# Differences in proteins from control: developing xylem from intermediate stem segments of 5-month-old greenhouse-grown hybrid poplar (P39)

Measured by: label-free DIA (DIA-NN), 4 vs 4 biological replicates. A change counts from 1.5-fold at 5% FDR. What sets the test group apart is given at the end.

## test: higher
  Ribosomal protein eL8/eL30/eS12/Gadd45 domain-containing protein (D5086_0000297450) | 7.5-fold, 4/4 agree
  GH10 domain-containing protein (D5086_0000195920) | 6.7-fold, 4/4 agree
  glutathione transferase (D5086_0000207490) | 6.7-fold, 4/4 agree
  NADP-dependent oxidoreductase domain-containing protein (D5086_0000302510) | 6.4-fold, 4/4 agree
  Patatin (D5086_0000285020) | 4.9-fold, 4/4 agree
  SH3 domain-containing protein 3 (D5086_0000097320) | 4.1-fold, 4/4 agree
  GDSL esterase/lipase (D5086_0000281980) | 3.9-fold, 4/4 agree
  glutathione transferase (D5086_0000160050) | 3.9-fold, 4/4 agree
  Putative polygalacturonase (D5086_0000284240) | 3.1-fold, 4/4 agree
  Stress-response A/B barrel domain-containing protein (D5086_0000293420) | 2.8-fold, 4/4 agree
  Putative nucleolar protein 5-2 (D5086_0000012390) | 2.6-fold, 4/4 agree
  glutathione transferase (D5086_0000085810) | 2.5-fold, 4/4 agree
  Stress-response A/B barrel domain-containing protein (D5086_0000293410) | 2.5-fold, 4/4 agree
  Thioredoxin domain-containing protein (D5086_0000257720) | 2.5-fold, 4/4 agree
  Uncharacterized protein (D5086_0000228740) | 2.4-fold, 4/4 agree
  Ectonucleotide pyrophosphatase/phosphodiesterase family member 3-like (D5086_0000052740) | 2.3-fold, 4/4 agree
  Carboxypeptidase (D5086_0000243620) | 2.3-fold, 4/4 agree
  Osmotin-like protein (D5086_0000094100) | 2.3-fold, 4/4 agree
  NAD(P)H dehydrogenase (quinone) (D5086_0000164380) | 2.2-fold, 4/4 agree
  Laccase-12-like (D5086_0000111250) | 2.2-fold, 3/3 agree
  non-reducing end alpha-L-arabinofuranosidase (D5086_0000207690) | 2.2-fold, 4/4 agree
  Alpha-L-arabinofuranosidase B arabinose-binding domain-containing protein (D5086_0000149400) | 2.2-fold, 4/4 agree
  Ribulose bisphosphate carboxylase large chain (rbcL) | 2.1-fold, 4/4 agree
  (-)-isopiperitenol/(-)-carveol dehydrogenase, mitochondrial-like (D5086_0000307180) | 2.1-fold, 4/4 agree
  In2-1 family protein (D5086_0000316920) | 2.1-fold, 4/4 agree
  phosphopyruvate hydratase (D5086_0000115030) | 2.1-fold, 4/4 agree
  PCI domain-containing protein (D5086_0000114180) | 2.1-fold, 4/4 agree
  Oxalate--CoA ligase-like (D5086_0000211250) | 2.1-fold, 4/4 agree
  Uncharacterized protein (D5086_0000116290) | 2.1-fold, 4/4 agree
  phosphopyruvate hydratase (D5086_0000055510) | 2.1-fold, 4/4 agree
  Xylem cysteine peptidase 2B (D5086_0000285650) | 2-fold, 4/4 agree
  mannan endo-1,4-beta-mannosidase (D5086_0000056070) | 2-fold, 4/4 agree
  ABC transporter E family member 2 (D5086_0000067800) | 1.9-fold, 4/4 agree
  NAD(P)H dehydrogenase (quinone) (D5086_0000194310) | 1.9-fold, 4/4 agree
  Magnesium-dependent phosphatase 1-like (D5086_0000031260) | 1.9-fold, 4/4 agree
  Thioredoxin domain-containing protein (D5086_0000257690) | 1.8-fold, 4/4 agree
  Nuclear transport factor 2 family protein (D5086_0000293830) | 1.8-fold, 4/4 agree
  NAD(P)H dehydrogenase (quinone) (D5086_0000292010) | 1.8-fold, 4/4 agree
  3-oxo-Delta(4,5)-steroid 5-beta-reductase-like (D5086_0000277890) | 1.8-fold, 4/4 agree
  Oxidoreductase family protein (D5086_0000329390) | 1.7-fold, 4/4 agree
  Arginase family protein (D5086_0000047420) | 1.7-fold, 4/4 agree
  Putative polygalacturonase (D5086_0000174700) | 1.7-fold, 4/4 agree
  Iron-binding zinc finger CDGSH type domain-containing protein (D5086_0000115140) | 1.7-fold, 4/4 agree
  NAD(P)H dehydrogenase (quinone) (D5086_0000048650) | 1.6-fold, 4/4 agree
  Xylem cysteine peptidase 2A (D5086_0000151170) | 1.6-fold, 4/4 agree
  Dienelactone hydrolase family protein (D5086_0000146420) | 1.6-fold, 4/4 agree
  Sialate O-acetylesterase domain-containing protein (D5086_0000132930) | 1.6-fold, 4/4 agree
  40S ribosomal protein S18 (D5086_0000008590) | 1.6-fold, 4/4 agree
  Remorin family protein (D5086_0000141750) | 1.6-fold, 4/4 agree
  MULTIFUNCTIONAL family protein (D5086_0000232810) | 1.6-fold, 4/4 agree
  Cupin family protein (D5086_0000051540) | 1.5-fold, 4/4 agree
  Patellin-3-like (D5086_0000073490) | 1.5-fold, 4/4 agree
  Activator of Hsp90 ATPase AHSA1-like N-terminal domain-containing protein (D5086_0000260790) | 1.5-fold, 4/4 agree

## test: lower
  Annexin (D5086_0000274360) | 11-fold, 4/4 agree
  Calnexin family protein (D5086_0000174350) | 10-fold, 4/4 agree
  TPX2 C-terminal domain-containing protein (D5086_0000150620) | 7.1-fold, 4/4 agree
  DUF3700 domain-containing protein (D5086_0000006930) | 4.8-fold, 4/4 agree
  Late embryogenesis abundant protein LEA-2 subgroup domain-containing protein (D5086_0000191360) | 3.9-fold, 4/4 agree
  Oxidoreductase family protein (D5086_0000133880) | 3.7-fold, 4/4 agree
  NmrA-like domain-containing protein (D5086_0000134690) | 3.4-fold, 4/4 agree
  Serine/threonine-protein phosphatase (D5086_0000026430) | 3.3-fold, 4/4 agree
  Ankyrin repeat family protein (D5086_0000294100) | 3.1-fold, 4/4 agree
  Putative aquaporin PIP2-5 (D5086_0000017790) | 3-fold, 3/3 agree
  Cullin family protein (D5086_0000264090) | 2.8-fold, 4/4 agree
  Cysteine proteinase inhibitor (D5086_0000101320) | 2.6-fold, 4/4 agree
  UspA domain-containing protein (D5086_0000131580) | 2.5-fold, 2/2 agree
  Enoyl reductase (ER) domain-containing protein (D5086_0000265230) | 2.4-fold, 4/4 agree
  Probable 6-phosphogluconolactonase (D5086_0000293780) | 2.3-fold, 4/4 agree
  PCI domain-containing protein (D5086_0000082810) | 2.2-fold, 4/4 agree
  Acyl-CoA-binding protein (D5086_0000177160) | 2.2-fold, 4/4 agree
  Gamma-tonoplast intrinsic protein 2 (D5086_0000055090) | 2-fold, 4/4 agree
  RRM domain-containing protein (D5086_0000220940) | 2-fold, 4/4 agree
  Importin subunit alpha (D5086_0000049770) | 1.8-fold, 4/4 agree
  LIM domain protein GLIM1a (D5086_0000132200) | 1.8-fold, 4/4 agree
  GDSL-motif lipase/hydrolase family protein (D5086_0000111810) | 1.7-fold, 4/4 agree
  Tubulin alpha chain (D5086_0000118960) | 1.7-fold, 4/4 agree
  C2H2-type domain-containing protein (D5086_0000055540) | 1.7-fold, 3/3 agree
  Mitogen-activated protein kinase kinase 2-like (D5086_0000317930) | 1.7-fold, 4/4 agree
  Actin family protein (D5086_0000262040) | 1.7-fold, 4/4 agree
  Tubulin beta chain (D5086_0000211380) | 1.6-fold, 4/4 agree
  Glycine-rich RNA-binding protein (D5086_0000255110) | 1.6-fold, 4/4 agree
  Alcohol dehydrogenase family protein (D5086_0000187440) | 1.6-fold, 4/4 agree
  RRM domain-containing protein (D5086_0000245960) | 1.6-fold, 4/4 agree
  Trans-cinnamate 4-hydroxylase (D5086_0000096570) | 1.6-fold, 4/4 agree
  Cytochrome P450 family protein (D5086_0000142080) | 1.6-fold, 3/3 agree
  HECT-type E3 ubiquitin transferase (D5086_0000196130) | 1.6-fold, 4/4 agree
  PDE1 SUPPRESSOR 1 family protein (D5086_0000091360) | 1.6-fold, 4/4 agree
  Uncharacterized protein (D5086_0000092750) | 1.6-fold, 4/4 agree
  GTP-binding family protein (D5086_0000010640) | 1.5-fold, 4/4 agree
  UBX domain-containing family protein (D5086_0000210920) | 1.5-fold, 4/4 agree

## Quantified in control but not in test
  RRM domain-containing protein (D5086_0000042430) | 4/4 replicates

The two groups: QsuB line 15 vs wild type. Transgenic hybrid poplar (Populus alba × P. grandidentata, P39) expressing bacterial 3-dehydroshikimate dehydratase (QsuB) diverts 3-dehydroshikimate to protocatechuate. This reduces the supply of aromatic precursors for lignin. Here, developing xylem scraped from the middle stem of 5-month-old greenhouse trees of line 15 was compared with that of wild-type trees.

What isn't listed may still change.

Glutathione transferases, a GH10 xylanase-domain protein, patatin and a laccase-12-like protein are higher, while annexin and a calnexin family protein fall about tenfold. The strongest rise, in a ribosomal eL8/eL30-domain protein, is specific to this line and may reflect the insertion event rather than QsuB activity.